**DG 20:0_18:2**

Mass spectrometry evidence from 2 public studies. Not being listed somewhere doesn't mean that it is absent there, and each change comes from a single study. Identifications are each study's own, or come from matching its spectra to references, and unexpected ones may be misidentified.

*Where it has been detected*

• brown adipose tissue (Mus musculus); 1 study
• kidney (Mus musculus); 1 study
• liver (Mus musculus); 1 study